**Amer3 – APC membrane recruitment protein 3 in Mus musculus [Q6NS69]**

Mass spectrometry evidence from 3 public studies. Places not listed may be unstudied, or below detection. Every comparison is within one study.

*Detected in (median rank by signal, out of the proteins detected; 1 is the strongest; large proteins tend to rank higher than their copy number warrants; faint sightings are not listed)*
• primary neurons; rank 4900 of 9200 (1 study)
• cortical neurons; rank 5800 of 8600 (1 study)

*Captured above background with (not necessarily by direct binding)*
• biotinylated proteins captured from hippocampal CA1 pyramidal neurons of mice; Homer1 intrabody-TurboID vs control TurboID: 3.5× (n=4)

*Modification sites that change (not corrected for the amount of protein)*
• S263 phosphorylation (Q6NS69): hippocampus of adult male C57BL/6N mice; pilocarpine-induced status epilepticus vs mock treatment, both 4 h after, diazepam given to both: 1.4× lower (n=4)
• S358 phosphorylation (Q6NS69): hippocampus of adult male C57BL/6N mice; pilocarpine-induced status epilepticus vs mock treatment, both 4 h after, diazepam given to both: 1.7× lower (n=4)